**sds22 Protein phosphatase 1 regulatory subunit SDS22, Schizosaccharomyces pombe**

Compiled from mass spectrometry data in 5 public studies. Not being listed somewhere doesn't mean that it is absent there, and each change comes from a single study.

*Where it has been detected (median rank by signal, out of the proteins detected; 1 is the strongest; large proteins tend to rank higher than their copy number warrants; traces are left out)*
cultured cells: no. 1000 of 2400 (3 studies, 810 to 1200)

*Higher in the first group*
phosphate-free medium for 4 h vs before starvation [Schizosaccharomyces pombe whole-cell lysates]: 1.4-fold
phosphate-free medium for 8 h vs before starvation [Schizosaccharomyces pombe whole-cell lysates]: 1.5-fold
phosphate-free medium for 12 h vs before starvation [Schizosaccharomyces pombe whole-cell lysates]: 1.6-fold
phosphate-free medium for 24 h vs before starvation [Schizosaccharomyces pombe whole-cell lysates]: 1.6-fold
phosphate starvation for 12 h vs phosphate-replete medium [culture medium of Schizosaccharomyces pombe cells grown in defined synthetic medium for 12 h]: 4.4-fold (n=3)

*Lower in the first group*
thiamine (5 h, slp1 repression) vs 0 h [fission yeast p41-nmt1:slp1 cells grown in EMM]: 1.5-fold (n=4)